Proteins in shoots of three-week Arabidopsis thaliana seedlings grown without bacterial volatiles (rows 1–194 of 582)

Whole shoots were harvested from Arabidopsis thaliana seedlings that served as unexposed controls in an experiment on volatiles from the plant growth-promoting bacterium Gluconacetobacter diazotrophicus. Proteins were digested and measured by data-independent label-free mass spectrometry, which estimates each protein's molar amount from its three most intense peptides.

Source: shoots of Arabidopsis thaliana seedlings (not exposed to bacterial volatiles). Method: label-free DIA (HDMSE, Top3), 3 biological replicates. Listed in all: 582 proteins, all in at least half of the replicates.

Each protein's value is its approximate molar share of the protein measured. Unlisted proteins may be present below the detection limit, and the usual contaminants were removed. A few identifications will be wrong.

- Ribulose bisphosphate carboxylase/oxygenase activase, chloroplastic (RCA)	3%
- ATP synthase subunit beta, chloroplastic (atpB)	2.9%
- Beta carbonic anhydrase 1, chloroplastic (BCA1)	1.6%
- Fructose-bisphosphate aldolase 2, chloroplastic (FBA2)	1.5%
- Oxygen-evolving enhancer protein 2-1, chloroplastic (PSBP1)	1.4%
- Phosphoglycerate kinase 1, chloroplastic (PGK1)	1.4%
- Glutamine synthetase, chloroplastic/mitochondrial (GLN2)	1.4%
- Ribulose bisphosphate carboxylase large chain (rbcL)	1.4%
- Ribulose bisphosphate carboxylase small subunit 1A, chloroplastic (RBCS-1A)	1.3%
- Oxygen-evolving enhancer protein 1-1, chloroplastic (PSBO1)	1.2%
- Germin-like protein subfamily 3 member 3 (GER3)	1.2%
- Ribulose bisphosphate carboxylase small chain (RBCS3B)	1.1%
- 20 kDa chaperonin, chloroplastic (CPN20)	1.1%
- Probable ribose-5-phosphate isomerase 3, chloroplastic (RPI3)	1%
- Glutamate--glyoxylate aminotransferase 1 (GGAT1)	1%
- Oxygen-evolving enhancer protein 1-2, chloroplastic (PSBO2)	0.89%
- Carbonic anhydrase (CA2)	0.88%
- Chlorophyll a-b binding protein 2, chloroplastic (LHCB1.1)	0.84%
- Bifunctional enolase 2/transcriptional activator (ENO2)	0.82%
- Peptidyl-prolyl cis-trans isomerase (ROC4)	0.82%
- Fructose-bisphosphate aldolase 1, chloroplastic (FBA1)	0.78%
- Sedoheptulose-1,7-bisphosphatase, chloroplastic (At3g55800)	0.76%
- Aldolase-type TIM barrel family protein (GOX1)	0.76%
- Photosystem I chlorophyll a/b-binding protein 3-1, chloroplastic (LHCA3)	0.7%
- Peroxiredoxin-2E, chloroplastic (PRXIIE)	0.68%
- Chlorophyll a-b binding protein 2.1, chloroplastic (LHCB2.1)	0.66%
- Large ribosomal subunit protein bL12cx (RPL12C)	0.66%
- 2-Cys peroxiredoxin BAS1, chloroplastic (BAS1)	0.66%
- Triosephosphate isomerase, cytosolic (CTIMC)	0.65%
- ATP synthase subunit beta-1, mitochondrial (At5g08670)	0.64%
- Photosystem II D2 protein (psbD)	0.64%
- Malate dehydrogenase 2, peroxisomal (PMDH2)	0.62%
- Phosphoribulokinase, chloroplastic (At1g32060)	0.6%
- Myrosinase 1 (TGG1)	0.59%
- Ribulose bisphosphate carboxylase small subunit 1B, chloroplastic (RBCS-1B)	0.57%
- Fructose-bisphosphate aldolase 5, cytosolic (FBA5)	0.57%
- Translationally-controlled tumor protein 1 (TCTP1)	0.57%
- Ribulose-5-phosphate-3-epimerase, chloroplastic (RPE)	0.56%
- Large ribosomal subunit protein uL10y (RPP0B)	0.55%
- Photosystem I iron-sulfur center (psaC)	0.52%
- Chaperonin 60 subunit alpha 1, chloroplastic (CPN60A1)	0.52%
- Calcium sensing receptor, chloroplastic (CAS)	0.52%
- Glycolate oxidase 2 (GLO2)	0.52%
- Triosephosphate isomerase, chloroplastic (TIM)	0.51%
- Photosystem I reaction center subunit IV A, chloroplastic (PSAE1)	0.51%
- Cytochrome b559 subunit alpha (psbE)	0.49%
- Cysteine synthase 1 (OASA1)	0.47%
- Glycerate dehydrogenase HPR, peroxisomal (HPR)	0.46%
- Cytochrome b6-f complex iron-sulfur subunit, chloroplastic (petC)	0.45%
- Malate dehydrogenase 1, mitochondrial (At1g53240)	0.45%
- GDSL esterase/lipase ESM1 (ESM1)	0.44%
- Tubulin alpha-6 chain (TUBA6)	0.44%
- V-type proton ATPase subunit B1 (VHA-B1)	0.42%
- Glyceraldehyde-3-phosphate dehydrogenase GAPB, chloroplastic (GAPB)	0.42%
- Cysteine proteinase RD21A (RD21A)	0.42%
- Chlorophyll a-b binding protein, chloroplastic (Lhb1B1)	0.42%
- Malate dehydrogenase 1, cytoplasmic (MDH1)	0.42%
- Phosphoglycerate kinase 3, cytosolic (PGK3)	0.42%
- ATP synthase subunit alpha, mitochondrial (ATPA)	0.41%
- Actin-2 (ACT2)	0.41%
- Elongation factor 1-beta 2 (At5g19510)	0.41%
- Serine--glyoxylate aminotransferase (AGT1)	0.41%
- NADPH-dependent alkenal/one oxidoreductase, chloroplastic (AOR)	0.41%
- RNA-binding protein CP29B, chloroplastic (CP29B)	0.4%
- Cytochrome f (petA)	0.4%
- Nucleoside diphosphate kinase 1 (NDK1)	0.39%
- PYK10-binding protein 1 (PBP1)	0.38%
- Actin-7 (ACT7)	0.38%
- Heat shock 70 kDa protein 6, chloroplastic (HSP70-6)	0.37%
- V-type proton ATPase catalytic subunit A (VHA-A)	0.37%
- 31 kDa ribonucleoprotein, chloroplastic (CP31A)	0.36%
- AT4g32260/F10M6_100 (PDE334)	0.36%
- Photosystem II stability/assembly factor HCF136, chloroplastic (HCF136)	0.35%
- Peptidyl-prolyl cis-trans isomerase CYP38, chloroplastic (CYP38)	0.35%
- Mitochondrial outer membrane protein porin 3 (VDAC3)	0.34%
- Plastid-lipid-associated protein 6, chloroplastic (PAP6)	0.33%
- HSP20-like chaperones superfamily protein (At4g02450)	0.33%
- Early nodulin-like protein 2 (At4g27520)	0.33%
- Photosystem I reaction center subunit XI, chloroplastic (PSAL)	0.33%
- Glycine cleavage system H protein 3, mitochondrial (GDH3)	0.33%
- Malate dehydrogenase [NADP], chloroplastic (At5g58330)	0.32%
- Mitochondrial outer membrane protein porin 1 (VDAC1)	0.32%
- Photosystem II protein D1 (psbA)	0.32%
- Phosphoglycolate phosphatase 1A, chloroplastic (PGLP1A)	0.32%
- Cysteine synthase, chloroplastic/chromoplastic (OASB)	0.32%
- Elongation factor Tu, chloroplastic (TUFA)	0.31%
- Glutamate-1-semialdehyde 2,1-aminomutase 1, chloroplastic (GSA1)	0.31%
- Probable plastid-lipid-associated protein 1, chloroplastic (PAP1)	0.3%
- Glycine-rich RNA-binding protein 7 (RBG7)	0.3%
- Mitochondrial dicarboxylate/tricarboxylate transporter DTC (DTC)	0.29%
- 2-Cys peroxiredoxin BAS1-like, chloroplastic (At5g06290)	0.29%
- Chlorophyll a-b binding protein CP26, chloroplastic (LHCB5)	0.29%
- Fructose-1,6-bisphosphatase 1, chloroplastic (CFBP1)	0.29%
- Enoyl-[acyl-carrier-protein] reductase [NADH], chloroplastic (MOD1)	0.28%
- EP1-like glycoprotein 2 (At1g78830)	0.28%
- Tubulin alpha-3 chain (TUBA3)	0.28%
- Cold, circadian rhythm, and RNA binding 1 (CCR1)	0.28%
- Malate dehydrogenase 1, peroxisomal (PMDH1)	0.27%
- Plastocyanin major isoform, chloroplastic (DRT112)	0.27%
- At2g10940/F15K19.1 (At2g10940)	0.26%
- Malate dehydrogenase 3, cytoplasmic (MDH3)	0.26%
- Glutamate-1-semialdehyde 2,1-aminomutase 2, chloroplastic (GSA2)	0.26%
- Bifunctional L-3-cyanoalanine synthase/cysteine synthase C1, mitochondrial (CYSC1)	0.25%
- Rhodanese-like domain-containing protein 4, chloroplastic (STR4)	0.25%
- Adenosine kinase 1 (ADK1)	0.25%
- Aspartyl protease AED3 (AED3)	0.25%
- Chlorophyll a-b binding protein 3, chloroplastic (LHCB3)	0.25%
- Peroxiredoxin-2B (PRXIIB)	0.24%
- Fructose-bisphosphate aldolase 8, cytosolic (FBA8)	0.24%
- Fasciclin-like arabinogalactan protein 8 (FLA8)	0.24%
- Malate dehydrogenase, chloroplastic (At3g47520)	0.24%
- Peptidyl-prolyl cis-trans isomerase CYP18-4 (CYP18-4)	0.24%
- Fasciclin-like arabinogalactan protein 13 (FLA13)	0.23%
- Glutathione S-transferase DHAR1, mitochondrial (DHAR1)	0.23%
- Phosphoglycerate kinase (At1g56190)	0.23%
- NADP-dependent glyceraldehyde-3-phosphate dehydrogenase (ALDH11A3)	0.23%
- Chlorophyll a-b binding protein CP29.1, chloroplastic (LHCB4.1)	0.22%
- Myrosinase 2 (TGG2)	0.22%
- Pyridoxal 5'-phosphate synthase subunit PDX1.1 (PDX11)	0.22%
- Uncharacterized protein At2g37660, chloroplastic (At2g37660)	0.22%
- 40S ribosomal protein SA (P40)	0.22%
- Dihydrolipoyllysine-residue acetyltransferase component 4 of pyruvate dehydrogenase complex, chloroplastic (LTA2)	0.22%
- Uridylyltransferase-like protein (ACR11)	0.22%
- Large ribosomal subunit protein uL11c (RPL11)	0.22%
- Glycine cleavage system H protein 1, mitochondrial (GDH1)	0.22%
- 10 kDa chaperonin 2, chloroplastic (CPN10-2)	0.22%
- Profilin-2 (PRF2)	0.22%
- HARMLESS TO OZONE LAYER 1 (HOL1)	0.21%
- Ascorbate peroxidase 4 (TL29)	0.21%
- Cold shock protein 2 (CSP2)	0.21%
- Probable plastid-lipid-associated protein 2, chloroplastic (PAP2)	0.21%
- Protein CURVATURE THYLAKOID 1B, chloroplastic (CURT1B)	0.21%
- Calmodulin-1 (CAM1)	0.21%
- Glyoxylate/succinic semialdehyde reductase 1 (GLYR1)	0.2%
- Thiamine thiazole synthase, chloroplastic (THI1)	0.2%
- Protein HIGH CHLOROPHYLL FLUORESCENCE PHENOTYPE 244, chloroplastic (HCF244)	0.2%
- Probable plastid-lipid-associated protein 3, chloroplastic (PAP3)	0.2%
- Photosystem II CP43 reaction center protein (psbC)	0.19%
- ATP-dependent zinc metalloprotease FTSH 2, chloroplastic (FTSH2)	0.19%
- Small ribosomal subunit protein eS12z (RPS12A)	0.19%
- Small ribosomal subunit protein bS1c (RPS1)	0.18%
- MLP-like protein 423 (MLP423)	0.18%
- Heat shock 70 kDa protein 7, chloroplastic (HSP70-7)	0.17%
- Reactive Intermediate Deaminase A, chloroplastic (RIDA)	0.17%
- Nascent polypeptide-associated complex subunit alpha-like protein 1 (At3g12390)	0.17%
- Chlorophyll a-b binding protein 4, chloroplastic (LHCA4)	0.17%
- Photosystem I reaction center subunit II-2, chloroplastic (PSAD2)	0.17%
- Copper transport protein CCH (CCH)	0.17%
- Tubulin beta-3 chain (TUBB3)	0.17%
- LL-diaminopimelate aminotransferase, chloroplastic (DAP)	0.16%
- Pyruvate dehydrogenase E1 component subunit beta-1, mitochondrial (PDH2)	0.16%
- Aldehyde dehydrogenase family 2 member B4, mitochondrial (ALDH2B4)	0.16%
- Alcohol dehydrogenase class-3 (ADH2)	0.16%
- Aspartate-semialdehyde dehydrogenase, putative (At1g14810)	0.16%
- ATP synthase epsilon chain, chloroplastic (atpE)	0.16%
- Adenine phosphoribosyltransferase 1, chloroplastic (APT1)	0.16%
- Fasciclin-like arabinogalactan protein 9 (FLA9)	0.15%
- 3-oxoacyl-[acyl-carrier-protein] synthase I, chloroplastic (KAS1)	0.15%
- Fasciclin-like arabinogalactan protein 1 (FLA1)	0.15%
- Leucine-rich repeat (LRR) family protein (At1g33590)	0.15%
- ATP synthase subunit delta, chloroplastic (ATPD)	0.15%
- Dihydrolipoyllysine-residue acetyltransferase component 5 of pyruvate dehydrogenase complex, chloroplastic (EMB3003)	0.15%
- Eukaryotic aspartyl protease family protein (At1g03230)	0.15%
- Sorbitol dehydrogenase (SDH)	0.15%
- Thioredoxin M2, chloroplastic (TRXM2)	0.15%
- Eukaryotic aspartyl protease family protein (At1g03220)	0.15%
- Chlorophyll a-b binding protein CP29.2, chloroplastic (LHCB4.2)	0.14%
- AT5g14910/F2G14_30 (At5g14910)	0.14%
- Phosphoglucomutase, chloroplastic (PGMP)	0.14%
- Photosystem I reaction center subunit IV B, chloroplastic (PSAE2)	0.14%
- BIIDXI-like protein At5g11420 (At5g11420)	0.14%
- Thioredoxin H3 (TRX3)	0.14%
- Chaperonin 60 subunit beta 1, chloroplastic (CPN60B1)	0.14%
- ATP-dependent Clp protease proteolytic subunit 5, chloroplastic (CLPP5)	0.14%
- Expressed protein (At2g30930)	0.14%
- Leucine aminopeptidase 1 (LAP1)	0.14%
- Large ribosomal subunit protein uL14c (rpl14)	0.14%
- Pyridoxal 5'-phosphate synthase subunit PDX1.3 (PDX13)	0.13%
- NADPH-dependent oxidoreductase 2-alkenal reductase (AER)	0.13%
- Adenylosuccinate synthetase, chloroplastic (PURA)	0.13%
- NAD(P)H dehydrogenase (quinone) FQR1 (FQR1)	0.13%
- 29 kDa ribonucleoprotein, chloroplastic (CP29A)	0.13%
- Peptidyl-prolyl cis-trans isomerase CYP18-3 (CYP18-3)	0.13%
- NADP-dependent malic enzyme 2 (NADP-ME2)	0.12%
- Aspartate aminotransferase, cytoplasmic isozyme 1 (ASP2)	0.12%
- Acid beta-fructofuranosidase 4, vacuolar (BFRUCT4)	0.12%
- Rieske (2Fe-2S) domain-containing protein (PSB33)	0.12%
- RNA-binding protein CP33, chloroplastic (CP33)	0.12%
- Xyloglucan endotransglucosylase/hydrolase protein 24 (XTH24)	0.12%
- Profilin-1 (PRF1)	0.12%
- 3-ketoacyl-CoA thiolase 2, peroxisomal (PED1)	0.12%
- Transketolase (AtTKL1)	0.12%
- At3g52500 (F22O6_120)	0.12%
- Magnesium-chelatase subunit ChlI-1, chloroplastic (CHLI1)	0.12%

Carbon fixation dominates the list: Rubisco activase, Rubisco subunits, plastid phosphoglycerate kinase, aldolases, sedoheptulose-bisphosphatase and phosphoribulokinase sit near the top, together with oxygen-evolving complex and light-harvesting proteins. Photorespiration is also well represented, with glutamate-glyoxylate aminotransferase, glycolate oxidases and hydroxypyruvate reductase among the abundant rows. The glucosinolate-degrading myrosinase TGG1 is a typical abundant leaf protein of the mustard family.